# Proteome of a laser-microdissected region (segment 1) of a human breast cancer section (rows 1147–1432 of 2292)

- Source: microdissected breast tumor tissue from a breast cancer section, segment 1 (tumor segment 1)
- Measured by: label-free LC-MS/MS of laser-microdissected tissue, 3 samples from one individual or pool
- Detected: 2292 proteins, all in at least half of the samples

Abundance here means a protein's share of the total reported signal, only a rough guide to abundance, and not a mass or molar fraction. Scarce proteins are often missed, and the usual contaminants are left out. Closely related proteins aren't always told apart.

| Rank | Symbol | Protein name | Amount (ppm) | Detected in |
| --- | --- | --- | --- | --- |
| 1147 | ME2 | NAD-dependent malic enzyme, mitochondrial | 93 | 3/3 |
| 1148 | ALDH6A1 | Methylmalonate-semialdehyde/malonate-semialdehyde dehydrogenase [acylating], mitochondrial | 93 | 3/3 |
| 1149 | DKC1 | H/ACA ribonucleoprotein complex subunit DKC1 | 93 | 3/3 |
| 1150 | PARP9 | Protein mono-ADP-ribosyltransferase PARP9 | 93 | 3/3 |
| 1151 | PREP | Prolyl endopeptidase | 92 | 3/3 |
| 1152 | THRAP3 | Thyroid hormone receptor-associated protein 3 | 92 | 3/3 |
| 1153 | SRRM2 | Serine/arginine repetitive matrix protein 2 | 92 | 3/3 |
| 1154 | GLRX | Glutaredoxin-1 | 92 | 3/3 |
| 1155 | FERMT3 | Fermitin family homolog 3 | 92 | 3/3 |
| 1156 | UBE2L3/UBE2L5 | Ubiquitin-conjugating enzyme E2 L3 | 92 | 3/3 |
| 1157 | MAPK3 | Mitogen-activated protein kinase 3 | 91 | 3/3 |
| 1158 | TFG | Protein TFG | 91 | 3/3 |
| 1159 | TLL1 | Tolloid-like protein 1 | 91 | 2/3 |
| 1160 | NIPSNAP1 | Protein NipSnap homolog 1 | 91 | 3/3 |
| 1161 | HUWE1 | E3 ubiquitin-protein ligase HUWE1 | 91 | 3/3 |
| 1162 | IFI44 | Interferon-induced protein 44 | 91 | 3/3 |
| 1163 | CCDC47 | PAT complex subunit CCDC47 | 90 | 3/3 |
| 1164 | PFN2 | Profilin-2 | 90 | 3/3 |
| 1165 | MYG1 | MYG1 exonuclease | 90 | 3/3 |
| 1166 | ATP5F1D | ATP synthase F(1) complex subunit delta, mitochondrial | 90 | 3/3 |
| 1167 | BANF1 | Barrier-to-autointegration factor | 89 | 3/3 |
| 1168 | RER1 | Protein RER1 | 89 | 3/3 |
| 1169 | RPL35 | Large ribosomal subunit protein uL29 | 89 | 3/3 |
| 1170 | BST2 | Bone marrow stromal antigen 2 | 89 | 3/3 |
| 1171 | GBA1 | Lysosomal acid glucosylceramidase | 89 | 2/3 |
| 1172 | APOH | Beta-2-glycoprotein 1 | 89 | 3/3 |
| 1173 | RMDN3 | Regulator of microtubule dynamics protein 3 | 89 | 3/3 |
| 1174 | SH3GLB2 | Endophilin-B2 | 88 | 3/3 |
| 1175 | GLRX3 | Glutaredoxin-3 | 88 | 3/3 |
| 1176 | PSMF1 | Proteasome inhibitor PI31 subunit | 88 | 3/3 |
| 1177 | TFRC | Transferrin receptor protein 1 | 88 | 3/3 |
| 1178 | IDH3G | Isocitrate dehydrogenase [NAD] subunit gamma, mitochondrial | 88 | 3/3 |
| 1179 | SLC25A13 | Electrogenic aspartate/glutamate antiporter SLC25A13, mitochondrial | 88 | 3/3 |
| 1180 | MTCH2 | Mitochondrial carrier homolog 2 | 87 | 3/3 |
| 1181 | SSH3 | Protein phosphatase Slingshot homolog 3 | 87 | 3/3 |
| 1182 | DHRS4 | Dehydrogenase/reductase SDR family member 4 | 87 | 3/3 |
| 1183 | PRRC1 | Protein PRRC1 | 87 | 3/3 |
| 1184 | AKR7A3 | Aldo-keto reductase family 7 member A3 | 87 | 3/3 |
| 1185 | YARS1 | Tyrosine--tRNA ligase, cytoplasmic | 87 | 3/3 |
| 1186 | PPP1CA/PPP1CC | Serine/threonine-protein phosphatase PP1-alpha catalytic subunit | 87 | 3/3 |
| 1187 | LGALSL | Galectin-related protein | 87 | 3/3 |
| 1188 | AP1M2 | AP-1 complex subunit mu-2 | 87 | 3/3 |
| 1189 | PLSCR1 | Phospholipid scramblase 1 | 86 | 3/3 |
| 1190 | RPS15 | Small ribosomal subunit protein uS19 | 86 | 3/3 |
| 1191 | TMOD3 | Tropomodulin-3 | 86 | 3/3 |
| 1192 | UBA2 | SUMO-activating enzyme subunit 2 | 86 | 3/3 |
| 1193 | HSPH1 | Heat shock protein 105 kDa | 86 | 3/3 |
| 1194 | CIB1 | Calcium and integrin-binding protein 1 | 86 | 3/3 |
| 1195 | NIT2 | Omega-amidase NIT2 | 86 | 3/3 |
| 1196 | SHTN1 | Shootin-1 | 86 | 3/3 |
| 1197 | CLEC3B | Tetranectin | 85 | 3/3 |
| 1198 | PHGDH | D-3-phosphoglycerate dehydrogenase | 85 | 3/3 |
| 1199 | BROX | BRO1 domain-containing protein BROX | 85 | 3/3 |
| 1200 | KHDRBS1 | KH domain-containing, RNA-binding, signal transduction-associated protein 1 | 85 | 3/3 |
| 1201 | ABCE1 | ATP-binding cassette sub-family E member 1 | 85 | 3/3 |
| 1202 | MAPT | Microtubule-associated protein tau | 85 | 3/3 |
| 1203 | ARHGDIB | Rho GDP-dissociation inhibitor 2 | 85 | 3/3 |
| 1204 | ATP1B1 | Sodium/potassium-transporting ATPase subunit beta-1 | 85 | 3/3 |
| 1205 | SRPX2 | Sushi repeat-containing protein SRPX2 | 85 | 3/3 |
| 1206 | MYLK | Myosin light chain kinase, smooth muscle | 84 | 3/3 |
| 1207 | CD44 | CD44 antigen | 84 | 3/3 |
| 1208 | LSP1 | Lymphocyte-specific protein 1 | 84 | 3/3 |
| 1209 | GLG1 | Golgi apparatus protein 1 | 84 | 3/3 |
| 1210 | PDCD6 | Programmed cell death protein 6 | 84 | 3/3 |
| 1211 | NSUN2 | RNA cytosine C(5)-methyltransferase NSUN2 | 84 | 3/3 |
| 1212 | ETFA | Electron transfer flavoprotein subunit alpha, mitochondrial | 84 | 3/3 |
| 1213 | CRYBG1 | Beta/gamma crystallin domain-containing protein 1 | 84 | 3/3 |
| 1214 | NDUFA13 | NADH dehydrogenase [ubiquinone] 1 alpha subcomplex subunit 13 | 83 | 3/3 |
| 1215 | CLTB | Clathrin light chain B | 83 | 3/3 |
| 1216 | FIS1 | Mitochondrial fission 1 protein | 83 | 3/3 |
| 1217 | ARL6IP5 | PRA1 family protein 3 | 83 | 3/3 |
| 1218 | IPO5 | Importin-5 | 83 | 3/3 |
| 1219 | BTF3 | Transcription factor BTF3 | 83 | 3/3 |
| 1220 | GAA | Lysosomal alpha-glucosidase | 83 | 3/3 |
| 1221 | COTL1 | Coactosin-like protein | 83 | 3/3 |
| 1222 | COL5A2 | Collagen alpha-2(V) chain | 83 | 2/3 |
| 1223 | SUPT16H | FACT complex subunit SPT16 | 83 | 3/3 |
| 1224 | SNX5 | Sorting nexin-5 | 82 | 3/3 |
| 1225 | TM9SF4 | Transmembrane 9 superfamily member 4 | 82 | 3/3 |
| 1226 | NUP210 | Nuclear pore membrane glycoprotein 210 | 82 | 3/3 |
| 1227 | APCS | Serum amyloid P-component | 82 | 3/3 |
| 1228 | TAP2 | Antigen peptide transporter 2 | 82 | 3/3 |
| 1229 | GOLGB1 | Golgin subfamily B member 1 | 82 | 3/3 |
| 1230 | BCLAF1 | Bcl-2-associated transcription factor 1 | 82 | 3/3 |
| 1231 | NDUFB10 | NADH dehydrogenase [ubiquinone] 1 beta subcomplex subunit 10 | 81 | 3/3 |
| 1232 | STOML2 | Stomatin-like protein 2, mitochondrial | 81 | 3/3 |
| 1233 | CSNK2B | Casein kinase II subunit beta | 81 | 3/3 |
| 1234 | ITGAV | Integrin alpha-V | 81 | 3/3 |
| 1235 | NDUFV1 | NADH dehydrogenase [ubiquinone] flavoprotein 1, mitochondrial | 81 | 3/3 |
| 1236 | SFXN3 | Sideroflexin-3 | 81 | 3/3 |
| 1237 | GET3 | ATPase GET3 | 80 | 3/3 |
| 1238 | UNC45A | Protein unc-45 homolog A | 80 | 3/3 |
| 1239 | SRSF9 | Serine/arginine-rich splicing factor 9 | 80 | 3/3 |
| 1240 | F13A1 | Coagulation factor XIII A chain | 80 | 3/3 |
| 1241 | TARDBP | TAR DNA-binding protein 43 | 80 | 3/3 |
| 1242 | IDH3B | Isocitrate dehydrogenase [NAD] subunit beta, mitochondrial | 80 | 3/3 |
| 1243 | NCLN | BOS complex subunit NCLN | 80 | 3/3 |
| 1244 | PRKCD | Protein kinase C delta type | 79 | 3/3 |
| 1245 | KYAT3 | Kynurenine--oxoglutarate transaminase 3 | 79 | 3/3 |
| 1246 | SNRPE | Small nuclear ribonucleoprotein E | 79 | 3/3 |
| 1247 | FDPS | Farnesyl pyrophosphate synthase | 79 | 3/3 |
| 1248 | P4HA1 | Prolyl 4-hydroxylase subunit alpha-1 | 79 | 3/3 |
| 1249 | APOL2 | Apolipoprotein L2 | 79 | 3/3 |
| 1250 | FLII | Protein flightless-1 homolog | 79 | 3/3 |
| 1251 | DAD1 | Dolichyl-diphosphooligosaccharide--protein glycosyltransferase subunit DAD1 | 79 | 2/3 |
| 1252 | SURF4 | Surfeit locus protein 4 | 79 | 3/3 |
| 1253 | CYFIP1/CYFIP2 | Cytoplasmic FMR1-interacting protein 1 | 79 | 3/3 |
| 1254 | APOC3 | Apolipoprotein C-III | 79 | 3/3 |
| 1255 | GSS | Glutathione synthetase | 79 | 3/3 |
| 1256 | PRXL2A | Peroxiredoxin-like 2A | 78 | 3/3 |
| 1257 | GJA1 | Gap junction alpha-1 protein | 78 | 3/3 |
| 1258 | SNRPD1 | Small nuclear ribonucleoprotein Sm D1 | 78 | 3/3 |
| 1259 | COX5A | Cytochrome c oxidase subunit 5A, mitochondrial | 78 | 3/3 |
| 1260 | PSMD8 | 26S proteasome non-ATPase regulatory subunit 8 | 78 | 3/3 |
| 1261 | ABHD11 | sn-1-specific diacylglycerol lipase ABHD11 | 78 | 3/3 |
| 1262 | TAP1 | Antigen peptide transporter 1 | 78 | 3/3 |
| 1263 | RPL29 | Large ribosomal subunit protein eL29 | 78 | 3/3 |
| 1264 | NCKAP1 | Nck-associated protein 1 | 78 | 3/3 |
| 1265 | PFDN2 | Prefoldin subunit 2 | 77 | 3/3 |
| 1266 | PPM1A | Protein phosphatase 1A | 77 | 3/3 |
| 1267 | EIF3H | Eukaryotic translation initiation factor 3 subunit H | 77 | 3/3 |
| 1268 | NUCKS1 | Nuclear ubiquitous casein and cyclin-dependent kinase substrate 1 | 77 | 3/3 |
| 1269 | FAM114A1 | Protein NOXP20 | 77 | 3/3 |
| 1270 | PCOLCE | Procollagen C-endopeptidase enhancer 1 | 76 | 3/3 |
| 1271 | CLTA | Clathrin light chain A | 76 | 3/3 |
| 1272 | TST | Thiosulfate sulfurtransferase | 76 | 3/3 |
| 1273 | UBE2V1/UBE2V2 | Ubiquitin-conjugating enzyme E2 variant 1 | 76 | 3/3 |
| 1274 | LRRFIP1 | Leucine-rich repeat flightless-interacting protein 1 | 75 | 3/3 |
| 1275 | MX2 | Interferon-induced GTP-binding protein Mx2 | 75 | 3/3 |
| 1276 | LAMP2 | Lysosome-associated membrane glycoprotein 2 | 75 | 3/3 |
| 1277 | FKBP1A | Peptidyl-prolyl cis-trans isomerase FKBP1A | 75 | 3/3 |
| 1278 | PRPS1 | Ribose-phosphate pyrophosphokinase 1 | 75 | 3/3 |
| 1279 | SMARCA5 | SWI/SNF-related matrix-associated actin-dependent regulator of chromatin subfamily A member 5 | 75 | 3/3 |
| 1280 | PITPNA | Phosphatidylinositol transfer protein alpha isoform | 75 | 3/3 |
| 1281 | PRCP | Lysosomal Pro-X carboxypeptidase | 75 | 3/3 |
| 1282 | PSMD7 | 26S proteasome non-ATPase regulatory subunit 7 | 75 | 3/3 |
| 1283 | SLC25A22 | Mitochondrial glutamate carrier 1 | 75 | 3/3 |
| 1284 | EIF1AX/EIF1AY | Eukaryotic translation initiation factor 1A, X-chromosomal | 75 | 3/3 |
| 1285 | SARNP | SAP domain-containing ribonucleoprotein | 75 | 3/3 |
| 1286 | CD9 | CD9 antigen | 75 | 3/3 |
| 1287 | TACSTD2 | Tumor-associated calcium signal transducer 2 | 75 | 3/3 |
| 1288 | PRKAR1A | cAMP-dependent protein kinase type I-alpha regulatory subunit | 75 | 3/3 |
| 1289 | VTA1 | Vacuolar protein sorting-associated protein VTA1 homolog | 74 | 3/3 |
| 1290 | DNAJB11 | DnaJ homolog subfamily B member 11 | 74 | 3/3 |
| 1291 | GRB2 | Growth factor receptor-bound protein 2 | 74 | 3/3 |
| 1292 | SDR9C7 | Short-chain dehydrogenase/reductase family 9C member 7 | 74 | 2/3 |
| 1293 | ATP6V0D1 | V-type proton ATPase subunit d 1 | 74 | 3/3 |
| 1294 | RNPS1 | RNA-binding protein with serine-rich domain 1 | 74 | 3/3 |
| 1295 | HDAC2 | Histone deacetylase 2 | 74 | 3/3 |
| 1296 | SEL1L | Protein sel-1 homolog 1 | 74 | 3/3 |
| 1297 | ATP6V1D | V-type proton ATPase subunit D | 73 | 3/3 |
| 1298 | PLAA | Phospholipase A-2-activating protein | 73 | 3/3 |
| 1299 | FLOT1 | Flotillin-1 | 73 | 3/3 |
| 1300 | RPRD1B | Regulation of nuclear pre-mRNA domain-containing protein 1B | 72 | 3/3 |
| 1301 | RCC2 | Protein RCC2 | 72 | 3/3 |
| 1302 | CYB5B | Cytochrome b5 type B | 72 | 3/3 |
| 1303 | SCAMP3 | Secretory carrier-associated membrane protein 3 | 72 | 3/3 |
| 1304 | EPS8L1 | Epidermal growth factor receptor kinase substrate 8-like protein 1 | 72 | 3/3 |
| 1305 | AIMP1 | Aminoacyl tRNA synthase complex-interacting multifunctional protein 1 | 72 | 3/3 |
| 1306 | PRKACA/PRKACB | cAMP-dependent protein kinase catalytic subunit alpha | 72 | 3/3 |
| 1307 | EEA1 | Early endosome antigen 1 | 72 | 3/3 |
| 1308 | ERMP1 | Endoplasmic reticulum metallopeptidase 1 | 72 | 3/3 |
| 1309 | SMARCC2 | SWI/SNF complex subunit SMARCC2 | 72 | 3/3 |
| 1310 | XPNPEP1 | Xaa-Pro aminopeptidase 1 | 71 | 3/3 |
| 1311 | ALDH3A1 | Aldehyde dehydrogenase, dimeric NADP-preferring | 71 | 2/3 |
| 1312 | PSMB2 | Proteasome subunit beta type-2 | 71 | 3/3 |
| 1313 | GPHN | Gephyrin | 71 | 3/3 |
| 1314 | APPL1 | DCC-interacting protein 13-alpha | 71 | 3/3 |
| 1315 | QSOX1 | Sulfhydryl oxidase 1 | 71 | 3/3 |
| 1316 | TSNAX | Translin-associated protein X | 71 | 3/3 |
| 1317 | AKR1B1 | Aldo-keto reductase family 1 member B1 | 70 | 3/3 |
| 1318 | SUN2 | SUN domain-containing protein 2 | 70 | 3/3 |
| 1319 | COPS4 | COP9 signalosome complex subunit 4 | 70 | 3/3 |
| 1320 | ATP6V1G1 | V-type proton ATPase subunit G 1 | 70 | 3/3 |
| 1321 | ORM1 | Alpha-1-acid glycoprotein 1 | 70 | 3/3 |
| 1322 | PEPD | Xaa-Pro dipeptidase | 70 | 3/3 |
| 1323 | KLK5 | Kallikrein-5 | 70 | 2/3 |
| 1324 | LTF | Lactotransferrin | 70 | 3/3 |
| 1325 | ZNF185 | Zinc finger protein 185 | 69 | 3/3 |
| 1326 | ELAPOR1 | Endosome/lysosome-associated apoptosis and autophagy regulator 1 | 69 | 3/3 |
| 1327 | CHCHD3 | MICOS complex subunit MIC19 | 69 | 3/3 |
| 1328 | AK3 | GTP:AMP phosphotransferase AK3, mitochondrial | 69 | 3/3 |
| 1329 | LACTB | Serine beta-lactamase-like protein LACTB, mitochondrial | 69 | 3/3 |
| 1330 | HIBADH | 3-hydroxyisobutyrate dehydrogenase, mitochondrial | 69 | 3/3 |
| 1331 | UBAP2L | Ubiquitin-associated protein 2-like | 69 | 3/3 |
| 1332 | PCBD1 | Pterin-4-alpha-carbinolamine dehydratase | 69 | 3/3 |
| 1333 | TMED4 | Transmembrane emp24 domain-containing protein 4 | 68 | 3/3 |
| 1334 | NOMO2/NOMO1/NOMO3 | BOS complex subunit NOMO2 | 68 | 3/3 |
| 1335 | MCTS1 | Malignant T-cell-amplified sequence 1 | 68 | 3/3 |
| 1336 | CARS1 | Cysteine--tRNA ligase, cytoplasmic | 68 | 3/3 |
| 1337 | HGS | Hepatocyte growth factor-regulated tyrosine kinase substrate | 68 | 3/3 |
| 1338 | AK1 | Adenylate kinase isoenzyme 1 | 68 | 3/3 |
| 1339 | LARP1 | La-related protein 1 | 68 | 3/3 |
| 1340 | PABPN1/BCL2L2 | Polyadenylate-binding protein 2 | 68 | 3/3 |
| 1341 | BAG3 | BAG family molecular chaperone regulator 3 | 68 | 3/3 |
| 1342 | OSTF1 | Osteoclast-stimulating factor 1 | 68 | 3/3 |
| 1343 | SEC61A1/SEC61A2 | Protein transport protein Sec61 subunit alpha isoform 1 | 68 | 3/3 |
| 1344 | GRN | Progranulin | 68 | 3/3 |
| 1345 | TSN | Translin | 67 | 3/3 |
| 1346 | HEXA | Beta-hexosaminidase subunit alpha | 67 | 3/3 |
| 1347 | ACSL1 | Long-chain-fatty-acid--CoA ligase 1 | 67 | 3/3 |
| 1348 | ERAP1 | Endoplasmic reticulum aminopeptidase 1 | 67 | 3/3 |
| 1349 | SRPRB | Signal recognition particle receptor subunit beta | 67 | 3/3 |
| 1350 | ITIH4 | Inter-alpha-trypsin inhibitor heavy chain H4 | 66 | 3/3 |
| 1351 | CCDC6 | Coiled-coil domain-containing protein 6 | 66 | 3/3 |
| 1352 | RBM8A | RNA-binding protein 8A | 66 | 3/3 |
| 1353 | GMPPB | Mannose-1-phosphate guanylyltransferase catalytic subunit beta | 66 | 3/3 |
| 1354 | ACO1 | Cytoplasmic aconitate hydratase | 66 | 3/3 |
| 1355 | FAH | Fumarylacetoacetase | 66 | 3/3 |
| 1356 | EIF4G2 | Eukaryotic translation initiation factor 4 gamma 2 | 65 | 3/3 |
| 1357 | LYPLA2 | Acyl-protein thioesterase 2 | 65 | 3/3 |
| 1358 | DERA | Deoxyribose-phosphate aldolase | 65 | 3/3 |
| 1359 | ARPC5L | Actin-related protein 2/3 complex subunit 5-like protein | 65 | 3/3 |
| 1360 | CDV3 | Protein CDV3 homolog | 65 | 3/3 |
| 1361 | GTF2I | General transcription factor II-I | 65 | 3/3 |
| 1362 | BAX | Apoptosis regulator BAX | 65 | 3/3 |
| 1363 | DDX46 | Probable ATP-dependent RNA helicase DDX46 | 65 | 3/3 |
| 1364 | EIF5 | Eukaryotic translation initiation factor 5 | 65 | 3/3 |
| 1365 | CNP | 2',3'-cyclic-nucleotide 3'-phosphodiesterase | 65 | 3/3 |
| 1366 | FUBP3 | Far upstream element-binding protein 3 | 65 | 3/3 |
| 1367 | ACADM | Medium-chain specific acyl-CoA dehydrogenase, mitochondrial | 65 | 3/3 |
| 1368 | PNN | Pinin | 65 | 3/3 |
| 1369 | KPNA4 | Importin subunit alpha-3 | 65 | 3/3 |
| 1370 | STT3A | Dolichyl-diphosphooligosaccharide--protein glycosyltransferase subunit STT3A | 64 | 3/3 |
| 1371 | EIF3K | Eukaryotic translation initiation factor 3 subunit K | 64 | 3/3 |
| 1372 | ATP5ME | ATP synthase F(0) complex subunit e, mitochondrial | 64 | 3/3 |
| 1373 | SNX9 | Sorting nexin-9 | 64 | 3/3 |
| 1374 | TOLLIP | Toll-interacting protein | 64 | 3/3 |
| 1375 | LYPLAL1 | Lysophospholipase-like protein 1 | 64 | 3/3 |
| 1376 | PPCS | Phosphopantothenate--cysteine ligase | 64 | 3/3 |
| 1377 | PDLIM7 | PDZ and LIM domain protein 7 | 64 | 3/3 |
| 1378 | KLC1 | Kinesin light chain 1 | 64 | 3/3 |
| 1379 | ASPH | Aspartyl/asparaginyl beta-hydroxylase | 64 | 3/3 |
| 1380 | JCHAIN | Immunoglobulin J chain | 64 | 3/3 |
| 1381 | NDUFS8 | NADH dehydrogenase [ubiquinone] iron-sulfur protein 8, mitochondrial | 64 | 3/3 |
| 1382 | SMC3 | Structural maintenance of chromosomes protein 3 | 64 | 3/3 |
| 1383 | PAFAH1B3 | Platelet-activating factor acetylhydrolase IB subunit alpha1 | 63 | 3/3 |
| 1384 | ESRP1 | Epithelial splicing regulatory protein 1 | 63 | 3/3 |
| 1385 | DDRGK1 | DDRGK domain-containing protein 1 | 63 | 3/3 |
| 1386 | LUC7L3 | Luc7-like protein 3 | 63 | 3/3 |
| 1387 | BAG6 | Large proline-rich protein BAG6 | 63 | 3/3 |
| 1388 | SDR16C5 | Epidermal retinol dehydrogenase 2 | 63 | 2/3 |
| 1389 | TSG101 | Tumor susceptibility gene 101 protein | 63 | 3/3 |
| 1390 | ARL1 | ADP-ribosylation factor-like protein 1 | 63 | 3/3 |
| 1391 | CSNK1A1/CSNK1A1L | Casein kinase I isoform alpha | 63 | 3/3 |
| 1392 | PMVK | Phosphomevalonate kinase | 63 | 3/3 |
| 1393 | VASP | Vasodilator-stimulated phosphoprotein | 62 | 3/3 |
| 1394 | SNX27 | Sorting nexin-27 | 62 | 3/3 |
| 1395 | FAM83H | Protein FAM83H | 62 | 3/3 |
| 1396 | PFDN6 | Prefoldin subunit 6 | 62 | 3/3 |
| 1397 | CPSF6 | Cleavage and polyadenylation specificity factor subunit 6 | 62 | 3/3 |
| 1398 | MBOAT7 | Membrane-bound acylglycerophosphatidylinositol O-acyltransferase MBOAT7 | 62 | 3/3 |
| 1399 | PSMD10 | 26S proteasome non-ATPase regulatory subunit 10 | 62 | 3/3 |
| 1400 | SAMM50 | Sorting and assembly machinery component 50 homolog | 62 | 3/3 |
| 1401 | USP14 | Ubiquitin carboxyl-terminal hydrolase 14 | 62 | 3/3 |
| 1402 | PRMT5 | Protein arginine N-methyltransferase 5 | 61 | 3/3 |
| 1403 | RBM12 | RNA-binding protein 12 | 61 | 3/3 |
| 1404 | GRPEL1 | GrpE protein homolog 1, mitochondrial | 61 | 3/3 |
| 1405 | DYNC1I2 | Cytoplasmic dynein 1 intermediate chain 2 | 61 | 3/3 |
| 1406 | CHD4/CHD5 | Chromodomain-helicase-DNA-binding protein 4 | 61 | 3/3 |
| 1407 | ALDH5A1 | Succinate-semialdehyde dehydrogenase, mitochondrial | 61 | 3/3 |
| 1408 | LMO7 | LIM domain only protein 7 | 61 | 2/3 |
| 1409 | PPME1 | Protein phosphatase methylesterase 1 | 61 | 3/3 |
| 1410 | F2 | Prothrombin | 61 | 3/3 |
| 1411 | UFD1 | Ubiquitin recognition factor in ER-associated degradation protein 1 | 61 | 3/3 |
| 1412 | GNAI3 | Guanine nucleotide-binding protein G(i) subunit alpha-3 | 61 | 3/3 |
| 1413 | HPRT1 | Hypoxanthine-guanine phosphoribosyltransferase | 61 | 3/3 |
| 1414 | AMBP | Protein AMBP | 60 | 3/3 |
| 1415 | ECPAS | Proteasome adapter and scaffold protein ECM29 | 60 | 3/3 |
| 1416 | GYG1 | Glycogenin-1 | 60 | 3/3 |
| 1417 | SF3A3 | Splicing factor 3A subunit 3 | 60 | 3/3 |
| 1418 | ALDH1A1 | Aldehyde dehydrogenase 1A1 | 60 | 3/3 |
| 1419 | NDRG2 | Protein NDRG2 | 60 | 3/3 |
| 1420 | HLA-DRB1 | HLA class II histocompatibility antigen, DRB1 beta chain | 60 | 3/3 |
| 1421 | IFI30 | Gamma-interferon-inducible lysosomal thiol reductase | 60 | 3/3 |
| 1422 | PSPC1 | Paraspeckle component 1 | 60 | 3/3 |
| 1423 | TRIM21 | E3 ubiquitin-protein ligase TRIM21 | 60 | 3/3 |
| 1424 | SLC25A10 | Mitochondrial dicarboxylate carrier | 59 | 3/3 |
| 1425 | HIBCH | 3-hydroxyisobutyryl-CoA hydrolase, mitochondrial | 59 | 3/3 |
| 1426 | THY1 | Thy-1 membrane glycoprotein | 59 | 3/3 |
| 1427 | LRRC47 | Leucine-rich repeat-containing protein 47 | 59 | 3/3 |
| 1428 | S100A13 | Protein S100-A13 | 59 | 3/3 |
| 1429 | LEMD2 | LEM domain-containing protein 2 | 59 | 3/3 |
| 1430 | RHOG | Rho-related GTP-binding protein RhoG | 59 | 3/3 |
| 1431 | TSFM | Elongation factor Ts, mitochondrial | 58 | 3/3 |
| 1432 | TBCA | Tubulin-specific chaperone A | 58 | 3/3 |